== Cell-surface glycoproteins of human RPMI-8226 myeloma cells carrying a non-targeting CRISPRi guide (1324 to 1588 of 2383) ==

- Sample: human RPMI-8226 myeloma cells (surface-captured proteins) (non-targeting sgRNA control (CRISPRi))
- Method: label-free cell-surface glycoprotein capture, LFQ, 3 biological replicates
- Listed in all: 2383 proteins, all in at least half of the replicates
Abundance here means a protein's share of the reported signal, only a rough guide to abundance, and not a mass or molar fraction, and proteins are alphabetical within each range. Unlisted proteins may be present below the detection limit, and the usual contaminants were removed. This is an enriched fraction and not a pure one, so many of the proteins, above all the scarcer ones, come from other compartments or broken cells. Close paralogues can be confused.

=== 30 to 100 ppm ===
- ABCB7 – Iron-sulfur clusters transporter ABCB7, mitochondrial [O75027]	annotated in: mitochondrion
- ABCC5 – ATP-binding cassette sub-family C member 5 [O15440]	annotated in: basolateral cell membrane and Golgi
- ACBD3 – Golgi resident protein GCP60 [Q9H3P7]	annotated in: Golgi and mitochondrion
- ACOT7 – Cytosolic acyl coenzyme A thioester hydrolase [O00154]	annotated in: cytoplasm and cytosol
- ACP1 – Low molecular weight phosphotyrosine protein phosphatase [P24666]	annotated in: cytoplasm
- ACSL3 – Fatty acid CoA ligase Acsl3 [O95573]	annotated in: mitochondrion and peroxisome
- ACTR1A – Alpha-centractin [P61163]	annotated in: cytoplasm and cytoskeleton
- ACTR2 – Actin-related protein 2 [P61160]	annotated in: cytoplasm and cytoskeleton
- AHCTF1 – Protein ELYS [Q8WYP5]	annotated in: cytoplasm and nucleus
- AKAP8 – A-kinase anchor protein 8 [O43823]	annotated in: nucleus and nucleolus
- ALG2 – Alpha-1,3/1,6-mannosyltransferase ALG2 [Q9H553]	annotated in: endoplasmic reticulum
- ALG3 – Dol-P-Man:Man(5)GlcNAc(2)-PP-Dol alpha-1,3-mannosyltransferase [Q92685]	annotated in: endoplasmic reticulum
- ALG9 – Alpha-1,2-mannosyltransferase ALG9 [Q9H6U8]	annotated in: endoplasmic reticulum
- ANXA7 – Annexin A7 [P20073]
- AP1B1 – AP-1 complex subunit beta-1 [Q10567]	annotated in: Golgi and cytoplasmic vesicle
- AP2A1 – AP-2 complex subunit alpha-1 [O95782]	annotated in: cell membrane and membrane
- ARFGEF2 – Brefeldin A-inhibited guanine nucleotide-exchange protein 2 [Q9Y6D5]	annotated in: cytoplasm and membrane
- ARHGAP45 – Rho GTPase-activating protein 45 [Q92619]	annotated in: cytoplasm and cell projection
- ARID1A – AT-rich interactive domain-containing protein 1A [O14497]	annotated in: nucleus
- ARL6IP4 – ADP-ribosylation factor-like protein 6-interacting protein 4 [Q66PJ3]	annotated in: nucleus and nucleolus
- ARL8B – ADP-ribosylation factor-like protein 8B [Q9NVJ2]	annotated in: late endosome membrane and lysosome
- ARPC4 – Actin-related protein 2/3 complex subunit 4 [P59998]	annotated in: cytoplasm and cytoskeleton
- ATP5F1D – ATP synthase F(1) complex subunit delta, mitochondrial [P30049]	annotated in: mitochondrion
- ATP6V1H – V-type proton ATPase subunit H [Q9UI12]	annotated in: cytoplasmic vesicle and clathrin-coated vesicle membrane
- ATRN – Attractin [O75882]	annotated in: cell membrane and secreted
- BCLAF1 – Bcl-2-associated transcription factor 1 [Q9NYF8]	annotated in: cytoplasm and nucleus
- BOP1 – Ribosome biogenesis protein BOP1 [Q14137]	annotated in: nucleus and nucleolus
- C1GALT1 – Glycoprotein-N-acetylgalactosamine 3-beta-galactosyltransferase 1 [Q9NS00]	annotated in: membrane
- C1GALT1C1 – C1GALT1-specific chaperone 1 [Q96EU7]	annotated in: membrane
- CAP1 – Adenylyl cyclase-associated protein 1 [Q01518]	annotated in: cell membrane
- CARMIL2 – Capping protein, Arp2/3 and myosin-I linker protein 2 [Q6F5E8]	annotated in: cytoplasm and cytoskeleton
- CCDC51 – Mitochondrial potassium channel [Q96ER9]	annotated in: mitochondrion
- CD320 – CD320 antigen [Q9NPF0]	annotated in: cell membrane
- CDK11B/CDK11A – Cyclin-dependent kinase 11B [P21127]	annotated in: cytoplasm and nucleus
- CDK5 – Cyclin-dependent kinase 5 [Q00535]	annotated in: cytoplasm and nucleus
- CHAMP1 – Chromosome alignment-maintaining phosphoprotein 1 [Q96JM3]	annotated in: nucleus and chromosome
- CHST12 – Carbohydrate sulfotransferase 12 [Q9NRB3]	annotated in: Golgi
- CLCC1 – Chloride channel CLIC-like protein 1 [Q96S66]	annotated in: endoplasmic reticulum
- CNPY3 – Protein canopy homolog 3 [Q9BT09]	annotated in: endoplasmic reticulum
- COG4 – Conserved oligomeric Golgi complex subunit 4 [Q9H9E3]	annotated in: cytoplasm and cytosol
- COPG2 – Coatomer subunit gamma-2 [Q9UBF2]	annotated in: cytoplasm and cytosol
- COPZ1 – Coatomer subunit zeta-1 [P61923]	annotated in: cytoplasm and Golgi
- COQ5 – 2-methoxy-6-polyprenyl-1,4-benzoquinol methylase, mitochondrial [Q5HYK3]	annotated in: mitochondrion
- COQ9 – Ubiquinone biosynthesis protein COQ9, mitochondrial [O75208]	annotated in: mitochondrion
- CPSF3 – Cleavage and polyadenylation specificity factor subunit 3 [Q9UKF6]	annotated in: nucleus
- CPSF6 – Cleavage and polyadenylation specificity factor subunit 6 [Q16630]	annotated in: nucleus and nucleoplasm
- CPSF7 – Cleavage and polyadenylation specificity factor subunit 7 [Q8N684]	annotated in: nucleus and cytoplasm
- CSNK2B – Casein kinase II subunit beta [P67870]	annotated in: nucleus
- CTBP1 – C-terminal-binding protein 1 [Q13363]	annotated in: cytoplasm and nucleus
- CTR9 – RNA polymerase-associated protein CTR9 homolog [Q6PD62]	annotated in: nucleus
- CUL1 – Cullin-1 [Q13616]
- CYB5B – Cytochrome b5 type B [O43169]	annotated in: mitochondrion
- CYB5R1 – NADH-cytochrome b5 reductase 1 [Q9UHQ9]	annotated in: membrane
- CYBC1 – Cytochrome b-245 chaperone 1 [Q9BQA9]	annotated in: endoplasmic reticulum
- DCBLD1 – Discoidin, CUB and LCCL domain-containing protein 1 [Q8N8Z6]	annotated in: membrane
- DDX23 – Probable ATP-dependent RNA helicase DDX23 [Q9BUQ8]	annotated in: nucleus and chromosome
- DDX27 – Probable ATP-dependent RNA helicase DDX27 [Q96GQ7]	annotated in: nucleus and nucleolus
- DDX41 – Probable ATP-dependent RNA helicase DDX41 [Q9UJV9]	annotated in: nucleus and cytoplasm
- DDX52 – Probable ATP-dependent RNA helicase DDX52 [Q9Y2R4]	annotated in: nucleus and nucleolus
- DDX6 – Probable ATP-dependent RNA helicase DDX6 [P26196]	annotated in: cytoplasm and p-body
- DEK – Protein DEK [P35659]	annotated in: nucleus
- DENND4A – C-myc promoter-binding protein [Q7Z401]	annotated in: nucleus
- DHFR – Dihydrofolate reductase [P00374]	annotated in: mitochondrion and cytoplasm
- DHX30 – ATP-dependent RNA helicase DHX30 [Q7L2E3]	annotated in: cytoplasm and mitochondrion
- DIS3 – Exosome complex exonuclease RRP44 [Q9Y2L1]	annotated in: cytoplasm and nucleus
- DNAJC13 – DnaJ homolog subfamily C member 13 [O75165]	annotated in: early endosome and early endosome membrane
- DNASE1L1 – Deoxyribonuclease-1-like 1 [P49184]	annotated in: endoplasmic reticulum
- DNM1L – Dynamin-1-like protein [O00429]	annotated in: cytoplasm and cytosol
- DNMT1 – DNA (cytosine-5)-methyltransferase 1 [P26358]	annotated in: nucleus
- DPY19L1 – Protein C-mannosyl-transferase DPY19L1 [Q2PZI1]	annotated in: endoplasmic reticulum
- DYNC1LI1 – Cytoplasmic dynein 1 light intermediate chain 1 [Q9Y6G9]	annotated in: cytoplasm and chromosome
- DYNLL1/DYNLL2 – Dynein light chain 1, cytoplasmic [P63167]	annotated in: cytoplasm and cytoskeleton
- ECSIT – Evolutionarily conserved signaling intermediate in Toll pathway, mitochondrial [Q9BQ95]	annotated in: cytoplasm and nucleus
- EIF2A – Eukaryotic translation initiation factor 2A [Q9BY44]
- EIF2B2 – Translation initiation factor eIF2B subunit beta [P49770]	annotated in: cytoplasm and cytosol
- EIF2S1 – Eukaryotic translation initiation factor 2 subunit 1 [P05198]	annotated in: cytoplasm and stress granule
- EIF4G2 – Eukaryotic translation initiation factor 4 gamma 2 [P78344]
- ELFN1 – Protein ELFN1 [P0C7U0]	annotated in: membrane and cell projection
- ELOC – Elongin-C [Q15369]	annotated in: nucleus
- ELOVL1 – Very long chain fatty acid elongase 1 [Q9BW60]	annotated in: endoplasmic reticulum
- EMC2 – ER membrane protein complex subunit 2 [Q15006]	annotated in: endoplasmic reticulum
- EMC3 – ER membrane protein complex subunit 3 [Q9P0I2]	annotated in: endoplasmic reticulum
- ERLIN1 – Erlin-1 [O75477]	annotated in: endoplasmic reticulum
- EXOC4 – Exocyst complex component 4 [Q96A65]	annotated in: midbody and midbody ring
- EXOSC10 – Exosome complex component 10 [Q01780]	annotated in: cytoplasm and nucleus
- FAM210A – Protein FAM210A [Q96ND0]	annotated in: membrane and mitochondrion
- FIBP – Acidic fibroblast growth factor intracellular-binding protein [O43427]	annotated in: nucleus and endomembrane system
- FKBP11 – Peptidyl-prolyl cis-trans isomerase FKBP11 [Q9NYL4]	annotated in: membrane
- FKBP4 – Peptidyl-prolyl cis-trans isomerase FKBP4 [Q02790]	annotated in: cytoplasm and cytosol
- FKBP8 – Peptidyl-prolyl cis-trans isomerase FKBP8 [Q14318]	annotated in: mitochondrion
- GAS6 – Growth arrest-specific protein 6 [Q14393]	annotated in: secreted
- GATAD2B – Transcriptional repressor p66-beta [Q8WXI9]	annotated in: nucleus and chromosome
- GBA1 – Lysosomal acid glucosylceramidase [P04062]	annotated in: lysosome
- GGCX – Vitamin K-dependent gamma-carboxylase [P38435]	annotated in: endoplasmic reticulum
- GNL3 – Guanine nucleotide-binding protein-like 3 [Q9BVP2]	annotated in: nucleus and nucleolus
- GPR108 – Protein GPR108 [Q9NPR9]	annotated in: Golgi
- GPR89B/GPR89A – Golgi pH regulator B [P0CG08]	annotated in: Golgi
- GTF2I – General transcription factor II-I [P78347]	annotated in: cytoplasm and nucleus
- GUSB – Beta-glucuronidase [P08236]	annotated in: lysosome
- H2AZ2/H2AZ1 – Histone H2A.V [Q71UI9]	annotated in: nucleus and chromosome
- HLA-DQA1 – HLA class II histocompatibility antigen, DQ alpha 1 chain [P01909]	annotated in: cell membrane and endoplasmic reticulum
- IGF2BP2 – Insulin-like growth factor 2 mRNA-binding protein 2 [Q9Y6M1]	annotated in: nucleus and cytoplasm
- IKZF3 – Zinc finger protein Aiolos [Q9UKT9]	annotated in: nucleus and cytoplasm
- IL2RG – Cytokine receptor common subunit gamma [P31785]	annotated in: cell membrane and cell surface
- INHBE – Inhibin beta E chain [P58166]	annotated in: secreted
- ISG15 – Ubiquitin-like protein ISG15 [P05161]	annotated in: cytoplasm and secreted
- ISLR – Immunoglobulin superfamily containing leucine-rich repeat protein [O14498]	annotated in: secreted
- ITFG1 – T-cell immunomodulatory protein [Q8TB96]	annotated in: secreted and membrane
- KDELR2 – ER lumen protein-retaining receptor 2 [P33947]	annotated in: endoplasmic reticulum and Golgi
- KIAA0319L – Dyslexia-associated protein KIAA0319-like protein [Q8IZA0]	annotated in: cytoplasmic granule membrane and Golgi
- LAP3 – Cytosol aminopeptidase [P28838]	annotated in: cytoplasm
- LARS2 – Leucine--tRNA ligase, mitochondrial [Q15031]	annotated in: mitochondrion
- LPCAT1 – Lysophosphatidylcholine acyltransferase 1 [Q8NF37]	annotated in: endoplasmic reticulum and Golgi
- MED23 – Mediator of RNA polymerase II transcription subunit 23 [Q9ULK4]	annotated in: nucleus
- MGRN1 – E3 ubiquitin-protein ligase MGRN1 [O60291]	annotated in: early endosome and cytoplasm
- MICOS13 – MICOS complex subunit MIC13 [Q5XKP0]	annotated in: mitochondrion
- MKI67 – Proliferation marker protein Ki-67 [P46013]	annotated in: chromosome and nucleus
- MPC2 – Mitochondrial pyruvate carrier 2 [O95563]	annotated in: mitochondrion
- MPV17 – Mitochondrial inner membrane protein Mpv17 [P39210]	annotated in: mitochondrion
- MRI1 – Methylthioribose-1-phosphate isomerase [Q9BV20]	annotated in: nucleus and cytoplasm
- MRPL10 – Large ribosomal subunit protein uL10m [Q7Z7H8]	annotated in: mitochondrion
- MRPL23 – Large ribosomal subunit protein uL23m [Q16540]	annotated in: mitochondrion
- MRPL28 – Large ribosomal subunit protein bL28m [Q13084]	annotated in: mitochondrion
- MRPL38 – Large ribosomal subunit protein mL38 [Q96DV4]	annotated in: mitochondrion
- MRPL39 – Large ribosomal subunit protein mL39 [Q9NYK5]	annotated in: mitochondrion
- MRPL41 – Large ribosomal subunit protein mL41 [Q8IXM3]	annotated in: mitochondrion
- MRPL43 – Large ribosomal subunit protein mL43 [Q8N983]	annotated in: mitochondrion
- MRPL44 – Large ribosomal subunit protein mL44 [Q9H9J2]	annotated in: mitochondrion
- MRPL47 – Large ribosomal subunit protein uL29m [Q9HD33]	annotated in: mitochondrion
- MRPS15 – Small ribosomal subunit protein uS15m [P82914]	annotated in: mitochondrion
- MRPS24 – Small ribosomal subunit protein uS3m [Q96EL2]	annotated in: mitochondrion
- MRPS31 – Small ribosomal subunit protein mS31 [Q92665]	annotated in: mitochondrion
- MRPS34 – Small ribosomal subunit protein mS34 [P82930]	annotated in: mitochondrion
- MRPS7 – Small ribosomal subunit protein uS7m [Q9Y2R9]	annotated in: mitochondrion
- MT-ATP8 – ATP synthase F(0) complex subunit 8 [P03928]	annotated in: mitochondrion
- MT-CO1 – Cytochrome c oxidase subunit 1 [P00395]	annotated in: mitochondrion
- MT-ND1 – NADH-ubiquinone oxidoreductase chain 1 [P03886]	annotated in: mitochondrion
- MTFP1 – Mitochondrial fission process protein 1 [Q9UDX5]	annotated in: mitochondrion
- MTOR – Serine/threonine-protein kinase mTOR [P42345]	annotated in: lysosome and endoplasmic reticulum
- MTREX – Exosome RNA helicase MTR4 [P42285]	annotated in: nucleus and nucleoplasm
- MTX2 – Metaxin-2 [O75431]	annotated in: mitochondrion
- MVP – Major vault protein [Q14764]	annotated in: cytoplasm and nucleus
- MX2 – Interferon-induced GTP-binding protein Mx2 [P20592]	annotated in: cytoplasm and nucleus
- MYL12A/MYL12B – Myosin regulatory light chain 12A [P19105]
- NAP1L4 – Nucleosome assembly protein 1-like 4 [Q99733]	annotated in: nucleus and cytoplasm
- NAXE – NAD(P)H-hydrate epimerase [Q8NCW5]	annotated in: mitochondrion and secreted
- NDUFAF1 – Complex I intermediate-associated protein 30, mitochondrial [Q9Y375]	annotated in: mitochondrion
- NDUFB8 – NADH dehydrogenase [ubiquinone] 1 beta subcomplex subunit 8, mitochondrial [O95169]	annotated in: mitochondrion
- NIBAN2 – Protein Niban 2 [Q96TA1]	annotated in: cytoplasm and cytosol
- NIP7 – 60S ribosome subunit biogenesis protein NIP7 homolog [Q9Y221]	annotated in: nucleus and nucleolus
- NME1 – Nucleoside diphosphate kinase A [P15531]	annotated in: cytoplasm and nucleus
- NME3 – Nucleoside diphosphate kinase 3 [Q13232]	annotated in: mitochondrion and cytoplasm
- NOB1 – RNA-binding protein NOB1 [Q9ULX3]	annotated in: nucleus
- NOC4L – Nucleolar complex protein 4 homolog [Q9BVI4]	annotated in: nucleus and nucleolus
- NOLC1 – Nucleolar and coiled-body phosphoprotein 1 [Q14978]	annotated in: nucleus and nucleolus
- NT5E – 5'-nucleotidase [P21589]	annotated in: cell membrane
- NUDT21 – Cleavage and polyadenylation specificity factor subunit 5 [O43809]	annotated in: nucleus and cytoplasm
- NUP214 – Nuclear pore complex protein Nup214 [P35658]	annotated in: nucleus and nuclear pore complex
- ORAI1 – Calcium release-activated calcium channel protein 1 [Q96D31]	annotated in: cell membrane and basolateral cell membrane
- OS9 – Protein OS-9 [Q13438]	annotated in: endoplasmic reticulum
- OSBPL8 – Oxysterol-binding protein-related protein 8 [Q9BZF1]	annotated in: endoplasmic reticulum and nucleus
- OXA1L – Mitochondrial inner membrane protein OXA1L [Q15070]	annotated in: mitochondrion
- OXSR1 – Serine/threonine-protein kinase OSR1 [O95747]	annotated in: cytoplasm
- P2RY8 – S-geranylgeranyl-glutathione receptor P2RY8 [Q86VZ1]	annotated in: cell membrane
- PDHX – Pyruvate dehydrogenase protein X component, mitochondrial [O00330]	annotated in: mitochondrion
- PDXDC1 – Pyridoxal-dependent decarboxylase domain-containing protein 1 [Q6P996]
- PGRMC1 – Membrane-associated progesterone receptor component 1 [O00264]	annotated in: microsome membrane and smooth endoplasmic reticulum membrane
- PGRMC2 – Membrane-associated progesterone receptor component 2 [O15173]	annotated in: membrane and nucleus
- PIK3R4 – Phosphoinositide 3-kinase regulatory subunit 4 [Q99570]	annotated in: late endosome and cytoplasmic vesicle
- PLD4 – 5'-3' exonuclease PLD4 [Q96BZ4]	annotated in: endoplasmic reticulum and Golgi
- PLXNC1 – Plexin-C1 [O60486]	annotated in: membrane
- PML – Protein PML [P29590]	annotated in: nucleus and nucleoplasm
- POFUT1 – GDP-fucose protein O-fucosyltransferase 1 [Q9H488]	annotated in: endoplasmic reticulum
- POGZ – Pogo transposable element with ZNF domain [Q7Z3K3]	annotated in: nucleus and chromosome
- PPA2 – Inorganic pyrophosphatase 2, mitochondrial [Q9H2U2]	annotated in: mitochondrion
- PPP1CB – Serine/threonine-protein phosphatase PP1-beta catalytic subunit [P62140]	annotated in: cytoplasm and nucleus
- PPP2R2A – Serine/threonine-protein phosphatase 2A 55 kDa regulatory subunit B alpha isoform [P63151]
- PRKACA – cAMP-dependent protein kinase catalytic subunit alpha [P17612]	annotated in: cytoplasm and cell membrane
- PRMT5 – Protein arginine N-methyltransferase 5 [O14744]	annotated in: cytoplasm and nucleus
- PROCR – Endothelial protein C receptor [Q9UNN8]	annotated in: membrane
- PRPF31 – U4/U6 small nuclear ribonucleoprotein Prp31 [Q8WWY3]	annotated in: nucleus and cajal body
- PSAP – Prosaposin [P07602]	annotated in: lysosome and secreted
- PSMA5 – Proteasome subunit alpha type-5 [P28066]	annotated in: cytoplasm and nucleus
- PSMD12 – 26S proteasome non-ATPase regulatory subunit 12 [O00232]
- PSME2 – Proteasome activator complex subunit 2 [Q9UL46]
- PTCD3 – Small ribosomal subunit protein mS39 [Q96EY7]	annotated in: mitochondrion
- PWP2 – Periodic tryptophan protein 2 homolog [Q15269]	annotated in: nucleus and nucleolus
- RAB1A – Ras-related protein Rab-1A [P62820]	annotated in: Golgi and endoplasmic reticulum
- RAF1 – RAF proto-oncogene serine/threonine-protein kinase [P04049]	annotated in: cytoplasm and cell membrane
- RANGAP1 – Ran GTPase-activating protein 1 [P46060]	annotated in: cytoplasm and nucleus
- RASAL3 – RAS protein activator like-3 [Q86YV0]	annotated in: cytoplasm and cell cortex
- RBM15 – RNA-binding protein 15 [Q96T37]	annotated in: nucleus and nucleoplasm
- RBMX/RBMXL1 – RNA-binding motif protein, X chromosome [P38159]	annotated in: nucleus
- RECQL – ATP-dependent DNA helicase Q1 [P46063]	annotated in: nucleus
- REPIN1 – DNA-binding protein REPIN1 [Q9BWE0]	annotated in: nucleus and cytoplasm
- RFC3 – Replication factor C subunit 3 [P40938]	annotated in: nucleus
- RFC4 – Replication factor C subunit 4 [P35249]	annotated in: nucleus
- RHBDF2 – Inactive rhomboid protein 2 [Q6PJF5]	annotated in: endoplasmic reticulum and cell membrane
- RIF1 – Telomere-associated protein RIF1 [Q5UIP0]	annotated in: nucleus and chromosome
- RNF213 – E3 ubiquitin-protein ligase RNF213 [Q63HN8]	annotated in: cytoplasm and cytosol
- RNH1 – Ribonuclease inhibitor [P13489]	annotated in: cytoplasm and nucleus
- RPL23A – Large ribosomal subunit protein uL23 [P62750]	annotated in: cytoplasm and nucleus
- RPP30 – Ribonuclease P protein subunit p30 [P78346]	annotated in: nucleus and nucleolus
- RPS17 – Small ribosomal subunit protein eS17 [P08708]	annotated in: cytoplasm and nucleus
- SAMD9L – Sterile alpha motif domain-containing protein 9-like [Q8IVG5]	annotated in: early endosome and mitochondrion
- SARNP – SAP domain-containing ribonucleoprotein [P82979]	annotated in: nucleus
- SCD – Stearoyl-CoA desaturase [O00767]	annotated in: endoplasmic reticulum
- SDHB – Succinate dehydrogenase [ubiquinone] iron-sulfur subunit, mitochondrial [P21912]	annotated in: mitochondrion
- SEC23B – Protein transport protein Sec23B [Q15437]	annotated in: cytoplasmic vesicle and copii-coated vesicle membrane
- SEC24C – Protein transport protein Sec24C [P53992]	annotated in: cytoplasmic vesicle and copii-coated vesicle membrane
- SELENOI – Ethanolaminephosphotransferase 1 [Q9C0D9]	annotated in: endoplasmic reticulum
- SF3A1 – Splicing factor 3A subunit 1 [Q15459]	annotated in: nucleus
- SLC20A2 – Sodium-dependent phosphate transporter 2 [Q08357]	annotated in: cell membrane and apical cell membrane
- SLC22A5 – Organic cation/carnitine transporter 2 [O76082]	annotated in: cell membrane and apical cell membrane
- SLC25A32 – Solute carrier family 25 member 32 [Q9H2D1]	annotated in: mitochondrion
- SLC38A10 – Solute carrier family 38 member 10 [Q9HBR0]	annotated in: membrane
- SMARCA2 – SWI/SNF-related matrix-associated actin-dependent regulator of chromatin subfamily A member 2 [P51531]	annotated in: nucleus
- SMARCE1 – SWI/SNF-related matrix-associated actin-dependent regulator of chromatin subfamily E member 1 [Q969G3]	annotated in: nucleus
- SNTB2 – Beta-2-syntrophin [Q13425]	annotated in: membrane and cytoplasmic vesicle
- SNX2 – Sorting nexin-2 [O60749]	annotated in: early endosome membrane and cell projection
- SPTLC1 – Serine palmitoyltransferase 1 [O15269]	annotated in: endoplasmic reticulum
- SREK1 – Splicing regulatory glutamine/lysine-rich protein 1 [Q8WXA9]	annotated in: nucleus
- SRP14 – Signal recognition particle 14 kDa protein [P37108]	annotated in: cytoplasm
- SRRT – Serrate RNA effector molecule homolog [Q9BXP5]	annotated in: nucleus and nucleoplasm
- ST13P4/ST13/ST13P5 – Putative protein FAM10A4 [Q8IZP2]	annotated in: cytoplasm
- ST3GAL1 – CMP-N-acetylneuraminate-beta-galactosamide-alpha-2,3-sialyltransferase 1 [Q11201]	annotated in: Golgi and secreted
- ST3GAL6 – Type 2 lactosamine alpha-2,3-sialyltransferase [Q9Y274]	annotated in: Golgi
- STEAP3 – Metalloreductase STEAP3 [Q658P3]	annotated in: endosome membrane
- STS – Steryl-sulfatase [P08842]	annotated in: cytoplasmic vesicle and secretory vesicle
- SUCLG2 – Succinate--CoA ligase [GDP-forming] subunit beta, mitochondrial [Q96I99]	annotated in: mitochondrion
- SUGP2 – SURP and G-patch domain-containing protein 2 [Q8IX01]	annotated in: nucleus
- SYNE3 – Nesprin-3 [Q6ZMZ3]	annotated in: nucleus and rough endoplasmic reticulum
- TAMM41 – Phosphatidate cytidylyltransferase, mitochondrial [Q96BW9]	annotated in: mitochondrion
- TARDBP – TAR DNA-binding protein 43 [Q13148]	annotated in: nucleus and cytoplasm
- TCAF2 – TRPM8 channel-associated factor 2 [A6NFQ2]	annotated in: cell membrane
- TEX10 – Testis-expressed protein 10 [Q9NXF1]	annotated in: nucleus and nucleoplasm
- TFB2M – Dimethyladenosine transferase 2, mitochondrial [Q9H5Q4]	annotated in: mitochondrion
- TIMM21 – Mitochondrial import inner membrane translocase subunit Tim21 [Q9BVV7]	annotated in: mitochondrion
- TIMM29 – Mitochondrial import inner membrane translocase subunit Tim29 [Q9BSF4]	annotated in: mitochondrion
- TIMMDC1 – Complex I assembly factor TIMMDC1, mitochondrial [Q9NPL8]	annotated in: mitochondrion
- TKT – Transketolase [P29401]
- TM7SF3 – Transmembrane 7 superfamily member 3 [Q9NS93]	annotated in: cell membrane
- TMEM106B – Transmembrane protein 106B [Q9NUM4]	annotated in: late endosome membrane and lysosome
- TMEM209 – Transmembrane protein 209 [Q96SK2]	annotated in: membrane and nucleus
- TNPO3 – Transportin-3 [Q9Y5L0]	annotated in: nucleus and cytoplasm
- TOE1 – Target of EGR1 protein 1 [Q96GM8]	annotated in: nucleus and nucleolus
- TOR1AIP2 – Torsin-1A-interacting protein 2 [Q8NFQ8]	annotated in: endoplasmic reticulum and nucleus
- TPP1 – Tripeptidyl-peptidase 1 [O14773]	annotated in: lysosome and melanosome
- TRABD – TraB domain-containing protein [Q9H4I3]
- TRIM27 – Zinc finger protein RFP [P14373]	annotated in: nucleus and cytoplasm
- TRIM47 – E3 ubiquitin-protein ligase TRIM47 [Q96LD4]	annotated in: cytoplasm and nucleus
- TRMT1L – tRNA (guanine(27)-N(2))-dimethyltransferase [Q7Z2T5]	annotated in: nucleus and nucleolus
- TSPY10/TSPY3/TSPY2/… – Testis-specific Y-encoded protein 10 [P0CW01]	annotated in: cytoplasm and nucleus
- UBE4A – Ubiquitin conjugation factor E4 A [Q14139]	annotated in: cytoplasm
- UBR5 – E3 ubiquitin-protein ligase UBR5 [O95071]	annotated in: nucleus and cytoplasm
- UCK2 – Uridine-cytidine kinase 2 [Q9BZX2]
- UHRF1 – E3 ubiquitin-protein ligase UHRF1 [Q96T88]	annotated in: nucleus
- ULK3 – Serine/threonine-protein kinase ULK3 [Q6PHR2]	annotated in: cytoplasm
- UMPS – Uridine 5'-monophosphate synthase [P11172]
- URB1 – Nucleolar pre-ribosomal-associated protein 1 [O60287]	annotated in: nucleus and nucleolus
- USP14 – Ubiquitin carboxyl-terminal hydrolase 14 [P54578]	annotated in: cytoplasm and cell membrane
- USP9X/USP9Y – Ubiquitin carboxyl-terminal hydrolase 9X [Q93008]	annotated in: cytoplasm and cytosol
- VPS51 – Vacuolar protein sorting-associated protein 51 homolog [Q9UID3]	annotated in: Golgi and recycling endosome
- WDR36 – WD repeat-containing protein 36 [Q8NI36]	annotated in: nucleus and nucleolus
- XAB2 – Pre-mRNA-splicing factor SYF1 [Q9HCS7]	annotated in: nucleus